## Lmf2 (Lipase maturation factor 2), Mus musculus

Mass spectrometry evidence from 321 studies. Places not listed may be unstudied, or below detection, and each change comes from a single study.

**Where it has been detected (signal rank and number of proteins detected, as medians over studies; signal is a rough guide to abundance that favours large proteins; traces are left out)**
* lymph node fibroblastic reticular cells: #450 of 2800 (1 study)
* pancreas: #770 of 7000 (3 studies, 730 to 2600)
* liver endothelial cells: #680 of 4100 (1 study)
* CLU177 cells: #880 of 4100 (1 study)
* MIN6 cells: #1300 of 8300 (1 study)
* bone marrow inflammatory monocytes: #1300 of 6700 (1 study)
* Neuro-2a cells: #1300 of 6900 (3 studies, 710 to 4300)
* superior mesenteric artery: #810 of 2400 (1 study)
* hepatocellular carcinoma tumor: #560 of 1100 (1 study)
* calvarial osteoblasts: #1200 of 4800 (1 study)
* small cell lung cancer cells: #1400 of 5700 (1 study)
* LM3 cells: #1500 of 5800 (1 study)
* Hepa 1-6 cells: #1600 of 6100 (2 studies, 1500 to 1600)
* embryonic fibroblasts: #1600 of 6400 (19 studies, middle half 1400 to 2200)
* primary myoblasts: #1400 of 5000 (2 studies, 1400 to 1500)
* immortalized macrophages: #1500 of 4900 (1 study)
* fibroblasts: #1700 of 6400 (2 studies, 1400 to 2000)
* pericytes: #1600 of 5000 (1 study)
* small intestine: #1900 of 6900 (1 study)
* spinal cord neural stem cells: #1700 of 5400 (1 study)
* GT1-7 cells: #1500 of 3700 (1 study)
* thoracic aorta: #2200 of 7900 (1 study)
* CT26 cells: #1100 of 2100 (1 study)
* late 2-cell embryo: #1800 of 5200 (2 studies, 1500 to 2000)
* C2C12 myotubes: #1500 of 3800 (3 studies, 1200 to 2200)
* thymus: #2200 of 7800 (3 studies, 2100 to 3900)
* MII oocytes: #1800 of 5200 (2 studies)
* lung fibroblasts: #2100 of 7100 (1 study)
* spinal cord macrophages: #2300 of 8400 (1 study)
* gonadal white adipocytes: #2200 of 7600 (1 study)
* NIH-3T3 cells: #1800 of 4900 (5 studies, 1100 to 2100)
* cultured microglia: #2200 of 7000 (1 study)
* ovary: #2200 of 6900 (2 studies)
* brain endothelial cells: #1700 of 4300 (5 studies, 1200 to 2900)
* J774A.1 cells: #2100 of 5900 (1 study)
* AML12 cells: #2000 of 5800 (2 studies, 1800 to 2300)
* embryonic cerebral cortex: #2100 of 6200 (2 studies, 1200 to 3100)
* pulmonary artery smooth muscle cells: #1300 of 2200 (1 study)
* NCU10K cells: #1700 of 3600 (1 study)
* cancer-associated fibroblasts: #2100 of 5500 (1 study)
* subcutaneous adipose tissue: #2600 of 8700 (1 study)
* Y1 cells: #1600 of 3400 (1 study)
* submandibular gland: #1800 of 3900 (1 study)
* MEF cells: #2000 of 5100 (1 study)
* visceral adipose tissue: #2700 of 8700 (1 study)
* pancreatic cancer cells: #2400 of 7100 (1 study)
* BMA3.1A7 cells: #2200 of 5500 (1 study)
* late 1-cell embryo: #2100 of 5200 (2 studies, 1800 to 2400)
* Pfa1 embryonic fibroblasts: #1300 of 1900 (1 study)
* pancreatic islets: #2800 of 8400 (3 studies, 1300 to 3800)
* liver-recruited macrophages: #2100 of 4600 (1 study)
* quadriceps muscle: #2100 of 4700 (2 studies, 1700 to 2500)
* induced regulatory T cells: #1900 of 3800 (1 study)
* glomeruli: #3000 of 9700 (1 study)
* C2C12 cells: #2400 of 6100 (2 studies, 1400 to 3400)
* bEnd.3 cells: #2300 of 5300 (2 studies, 2100 to 2400)
* Paneth cells: #2100 of 4600 (1 study)
* colon (Mus musculus with Citrobacter rodentium): #2100 of 4700 (1 study)
* KP-1 cells: #1900 of 3600 (1 study)
* KPK cells: #1900 of 3700 (1 study)
* microglia: #2500 of 6500 (6 studies, 1000 to 5000)
* skin fibroblasts: #2300 of 5400 (1 study)
* cardiac endothelial cells: #1500 of 2100 (1 study)
* intestinal epithelial cells: #2700 of 7300 (1 study)
* γδT17 cells: #2500 of 6100 (1 study)
* cardiac outflow tract: #2500 of 6200 (1 study)
* aorta: #2200 of 4800 (1 study)
* epididymal white adipose tissue: #2600 of 6700 (2 studies, 1700 to 3500)
* immortalized bone marrow-derived macrophages: #2400 of 5700 (2 studies, 970 to 3900)
* stomach: #2800 of 7700 (3 studies, 2100 to 4500)
* Paneth cells (Mus musculus with Salmonella enterica): #2200 of 4600 (1 study)
* spleen: #2900 of 7800 (8 studies, middle half 2400 to 3400)
* bone marrow-derived macrophages: #2600 of 6200 (7 studies, 1700 to 4000)
* round spermatids: #2600 of 6100 (2 studies, 2500 to 2700)
* reprogrammed hepatocytes: #2100 of 3800 (1 study)
* neural stem cells: #2700 of 6500 (2 studies, 1900 to 3600)
* hepatoma cells: #3200 of 8600 (1 study)
* forepaw: #2000 of 3500 (1 study)
* kidney: #2600 of 5800 (16 studies, middle half 2200 to 2800)
* sublingual gland: #2100 of 3900 (1 study)
* glomerulus: #2500 of 5100 (2 studies, 1900 to 3000)
* glomerular endothelial cells: #2200 of 4000 (1 study)
* lung: #2800 of 6500 (12 studies, middle half 1800 to 3100)
* sciatic nerve: #2700 of 5800 (4 studies, 2200 to 3700)
* E0771 cells: #2800 of 6000 (1 study)
* liver: #2700 of 5700 (40 studies, middle half 2000 to 3100)
* Th2 cells: #3100 of 7200 (2 studies, 2100 to 4000)
* testis: #2800 of 5900 (7 studies, 2400 to 5800)
* cortical thymic epithelial cells: #2000 of 2900 (1 study)
* mIMCD-3 cells: #2500 of 4700 (1 study)
* muscle stem cells: #2800 of 5900 (2 studies, 2400 to 3300)
* forebrain: #3300 of 7600 (1 study)
* colon: #3400 of 8200 (4 studies, 2400 to 4400)
* cardiomyocytes: #2900 of 5800 (2 studies, 2100 to 3700)
* dorsal root ganglion: #3400 of 7900 (3 studies, 1600 to 3400)
* heart: #2900 of 5400 (6 studies, 820 to 4000)
* retina: #3000 of 5800 (3 studies, 2700 to 3800)
* CD8+ T cells: #3200 of 6700 (10 studies, middle half 2300 to 3800)
* lung tumor: #2800 of 5000 (2 studies, 2400 to 3100)
* gonadal adipose tissue: #3100 of 6400 (1 study)
* intestinal organoids: #2900 of 5300 (2 studies, 2100 to 3700)
* cytotoxic T cells: #3200 of 6600 (5 studies, 2700 to 3700)
* pancreatic cancer organoids: #2800 of 5100 (1 study)
* bone marrow monocytes: #2600 of 4100 (1 study)
* tenocytes: #3200 of 6200 (1 study)
* osteoclasts: #2300 of 3400 (1 study)
* spinal cord stem cell cultures: #2800 of 4900 (1 study)
* distal colon: #3100 of 6000 (1 study)
* liver sinusoidal endothelial cells: #3300 of 6500 (1 study)
* IMG microglial cells: #3600 of 7700 (2 studies, 3500 to 3600)
* brown adipose tissue: #3100 of 5600 (6 studies, 1100 to 3900)
* podocytes: #3500 of 7400 (1 study)
* oocytes: #2500 of 3800 (2 studies, 2500 to 2600)
* activated B cells: #3600 of 7800 (2 studies, 3400 to 3800)
* Hoxb8-derived neutrophils: #2600 of 3900 (1 study)
* brain: #3700 of 7800 (5 studies, 600 to 5100)
* kidney glomerulus: #3900 of 8800 (1 study)
* adipose tissue: #3400 of 6500 (1 study)
* hematopoietic progenitor cells: #3400 of 6600 (1 study)
* blood myeloid cells: #3200 of 6000 (1 study)
* hippocampal neurons: #3800 of 8000 (1 study)
* MutuDC cells: #3400 of 6400 (1 study)
* RAW264.7 cells: #3100 of 5500 (2 studies, 3000 to 3200)
* LLC cells: #3100 of 5500 (1 study)
* sperm: #2900 of 4600 (2 studies, 2400 to 3300)
* hepatocytes: #3600 of 7100 (2 studies, 2900 to 4300)
* cecum: #2800 of 4200 (1 study)
* intestine: #3800 of 8000 (1 study)
* Ba/F3 cells: #3100 of 5300 (2 studies, 2500 to 3800)
* BV-2 cells: #3400 of 6200 (3 studies, 2900 to 4200)
* ileum: #3400 of 6100 (1 study)
* small intestine epithelium: #3100 of 4900 (1 study)
* left ventricle: #3100 of 5000 (2 studies, 2700 to 3500)
* CD4+ T cells: #3700 of 7100 (6 studies, 2900 to 4800)
* heart left ventricle: #3200 of 5100 (1 study)
* proximal colon: #3400 of 5900 (1 study)
* primary neurons: #4300 of 9200 (1 study)
* embryonic stem cells: #3500 of 6000 (4 studies, 2100 to 4800)
* bone marrow: #3900 of 7600 (2 studies, 3700 to 4200)
* B16-F10 cells: #3900 of 7400 (1 study)
* skeletal muscle: #4000 of 7500 (2 studies, 2900 to 5000)
* embryo head: #3900 of 7400 (1 study)
* naive CD4+ T cells: #3100 of 4500 (1 study)
* cerebellum: #3800 of 6900 (1 study)
* preosteoclasts: #3500 of 5600 (1 study)
* activated splenocytes: #3300 of 5000 (1 study)
* T cells: #3900 of 6800 (2 studies, 3700 to 4100)
* jejunum: #4100 of 7600 (2 studies, 2500 to 5800)
* lung adenocarcinoma cells: #3500 of 5500 (1 study)
* embryo: #3500 of 5400 (2 studies, 3000 to 4000)
* large intestine: #4100 of 7300 (1 study)
* spleen B cells: #3700 of 5900 (2 studies, 3200 to 4200)
* cortical neurons: #3800 of 6200 (2 studies, 3200 to 4400)
* subcutaneous white adipose tissue: #3900 of 6100 (3 studies, 3200 to 4000)
* colon epithelial cells: #3900 of 6200 (2 studies, 2700 to 5200)
* B cells: #4200 of 6800 (2 studies, 3700 to 4700)
* nucleus accumbens: #3700 of 5400 (1 study)
* spermatocytes: #4300 of 7000 (1 study)
* somites: #4400 of 7500 (1 study)
* spermatogonia: #4400 of 7300 (1 study)
* cerebral cortex: #4500 of 7200 (3 studies, 1300 to 5900)
* head: #4000 of 5800 (1 study)
* anterior presomitic mesoderm: #4600 of 7500 (1 study)
* kidney tubules: #4400 of 6600 (1 study)
* spinal cord: #4500 of 6900 (1 study)
* peritoneal macrophages: #4500 of 6800 (1 study)
* hippocampus: #4800 of 7500 (2 studies, 4500 to 5000)
* splenic red pulp macrophages: #4400 of 6400 (1 study)
* posterior presomitic mesoderm: #4900 of 7400 (1 study)
* ML-1 cells: #4800 of 7000 (1 study)
* blood progenitor cells: #5700 of 8300 (1 study)

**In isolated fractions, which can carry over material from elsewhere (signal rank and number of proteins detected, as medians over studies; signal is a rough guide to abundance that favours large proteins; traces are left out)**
* B16-F10 cells, protein aggregates: #180 of 1400 (1 study)
* spleen, integral membranes: #530 of 2200 (1 study)
* brown adipocytes, mitochondria: #660 of 3200 (1 study)
* lung, integral membranes: #540 of 2200 (1 study)
* lung, extracellular vesicles: #640 of 2600 (1 study)
* J774 macrophages, light membranes: #700 of 3100 (1 study)
* brain endothelial cells, extracellular vesicles: #1000 of 4900 (1 study)
* C2C12 cells, cytoplasm: #1300 of 6900 (1 study)
* bone marrow, membranes: #1800 of 8500 (1 study)
* small intestinal epithelial cells, membranes: #1600 of 6400 (1 study)

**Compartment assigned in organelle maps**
* endoplasmic reticulum and golgi apparatus: E14TG2a cells

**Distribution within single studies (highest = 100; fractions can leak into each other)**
* lung 100, kidney 79, thymus 45, spleen 27
* 4-cell embryo 100, MII oocytes 100, late 2-cell embryo 95, 8-cell embryo 78, down to blastocyst 41
* cultured microglia 100, microglia 60, BV-2 cells 22
* liver 100, kidney 88, brain 45
* dorsal root ganglion 100, dorsal spinal cord 42, sciatic nerve 39
* fractions of neural stem cells: whole 100, nucleus 100, cytosol 20
* fractions of 4T1 cells: blebbisomes 100, motile vesicles 98, 2800 g pellet 53, large extracellular vesicles 31, down to small extracellular vesicles 5

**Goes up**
* LPS and IL-4 (24 h) vs naive [CD19+ B cells sorted from lymph nodes of adult C57BL/6 mice]: 2.4x (n=3)
* anti-IgM + anti-CD40 (40 h) vs naive [B cells purified from lymph nodes of adult C57BL/6 mice]: 2.6x (n=3)
* anti-IgM + anti-CD40 + IL-4 (40 h) vs naive [B cells purified from lymph nodes of adult C57BL/6 mice]: 1.7x (n=3)
* GATA-2 -77 enhancer mutant vs wild type [FACS-sorted blood progenitor cells from mice]: 1.6x (n=3)
* Compound 27 Elovl1 inhibitor (7 days) vs vehicle [membrane fraction of bone marrow cells from INR leukemic mice co-cultured with bone marrow endothelial cells]: 2.2x (n=3)
* epithelial Dhps deletion vs floxed control, both infected with Citrobacter rodentium [isolated colonic epithelial cells of mice]: 5x (n=3)
* Rbm20-R636Q homozygous (DCM) vs wild type, both given PBS [hearts of mice]: 1.3x (n=4)
* DEN-induced tumor vs saline-treated liver [mitochondria isolated from liver of adult C3H/HeJ mice]: 2.3x (n=8)
* DEN-induced tumor vs nontumor tissue of DEN-treated mice [mitochondria isolated from liver of adult C3H/HeJ mice]: 3x (n=9)
* hepatocyte-specific Atg7 knockout vs control [cytoplasmic fraction of livers from 3-month-old C57BL/6 mice]: 2.1x
* IgE, IL-4 and IL-33 vs untreated [cultured primary mouse mast cells]: 1.8x (n=4)
* osmotic stress (sucrose 450 mosm/L, 24 h) vs control medium, both Bpgm knockdown [mouse embryonic fibroblast (MEF) cells]: 1.5x (n=5)
* 24 h activation with anti-CD3/CD28 vs resting, young mice [naive CD4+ T cells purified from spleens of mice]: 1.7x (n=3)
* cycloheximide vs control [mouse NIH/3T3 fibroblasts]: 1.5x (n=4)
* postnatal day 5 vs day 2 [oocytes isolated from mouse ovaries]: 1.7x (n=6)
* cerulein-induced acute pancreatitis vs sham [pancreas of mice]: 1.7x (n=6)
* early diplotene vs late pachytene spermatocytes [sorted male germ cells from mouse testis]: 1.9x (n=3)
* hypoxia vs normoxia, wild type [murine T cells]: 1.5x (n=4)

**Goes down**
* TLR9 ligand added vs none, in wild-type B cells stimulated with anti-IgM and anti-CD40 [splenic CD23+ B cells from mice, purified and stimulated in vitro]: 1.4x (n=4)
* TLR9 ligand added vs none, in Rock1 knockout B cells stimulated with anti-IgM and anti-CD40 [splenic CD23+ B cells from mice, purified and stimulated in vitro]: 1.4x (n=4)
* Ant2 knockout vs wild type [CD8 T cells from spleen of mice]: quantified only in Wild type (n=5)
* day 3 vs day 0 of reprogramming, wild-type [mouse embryonic fibroblasts and early iPSC colonies during reprogramming with Yamanaka factors]: 1.9x (n=3)
* day 3 vs day 0 of reprogramming, CYLD-deficient [mouse embryonic fibroblasts and early iPSC colonies during reprogramming with Yamanaka factors]: 1.6x (n=3)
* LPS (6 h) vs untreated, in MARCKS knockout cells [immortalized mouse macrophages with CRISPR MARCKS knockout]: 5x (n=3)
* LPS (24 h) vs untreated, in MARCKS knockout cells [immortalized mouse macrophages with CRISPR MARCKS knockout]: 6.6x (n=3)
* high-fat diet-induced obesity vs chow-fed control [inguinal white adipose tissue of adult male C57BL/6J mice]: 1.7x (n=5)
* Mov10l1 conditional knockout vs littermate control [testes of adult mice]: 2.1x (n=5)

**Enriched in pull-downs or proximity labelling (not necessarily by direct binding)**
* PSD95 intrabody-TurboID vs control TurboID [biotinylated proteins captured from hippocampal CA1 pyramidal neurons of mice]: 2.3x (n=4)

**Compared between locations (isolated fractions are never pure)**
* MoVes vs small EVs [extracellular vesicles from mouse 4T1 breast cancer cells]: 21x higher (n=3)
* MoVes vs large EVs [extracellular vesicles from mouse 4T1 breast cancer cells]: 2.7x higher (n=3)
* brain capillary fraction vs whole brain lysate [Mus musculus]: 7x higher (n=4)
* isolated brain endothelial cells vs full brain tissue [Mus musculus]: 8.6x higher (n=4)
* dorsal spinal cord vs dorsal root ganglia [Mus musculus]: 2.4x lower (n=6)
* kidney vs brain [Mus musculus]: 3.1x higher (n=2)
* kidney vs brain [Mus musculus]: 1.9x higher (n=2)
* kidney vs liver, ZT4 [Mus musculus nuclear extract]: 2x lower (n=3)
* kidney vs liver, ZT7 [Mus musculus nuclear extract]: 5x lower (n=3)
* liver vs brain [Mus musculus]: 2.2x higher (n=2)
* nucleus vs cytosol [mouse neural stem cells]: 4.3x higher (n=4)
* podocytes vs endothelial cells [Mus musculus]: quantified only in endothelial (n=5)

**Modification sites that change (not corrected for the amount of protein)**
* S692 phosphorylation (Q8C3X8): human ULK1 re-expression vs vector control, both starved in HBSS [ULK1/ULK2 double knockout mouse embryonic fibroblasts]: 17x higher (n=5)